si:ch211-270n8.1 (Si:ch211-270n8.1), Danio rerio

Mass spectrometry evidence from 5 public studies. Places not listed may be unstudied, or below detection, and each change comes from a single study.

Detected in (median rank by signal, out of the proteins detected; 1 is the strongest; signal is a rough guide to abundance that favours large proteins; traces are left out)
atrium	#250 of 5300 (1 study)
ventricle	#440 of 5000 (1 study)
heart ventricle	#190 of 440 (1 study)
heart	#400 of 1200 (1 study)
larval trunk	#3100 of 5700 (1 study)
embryo	#3900 of 7700 (1 study)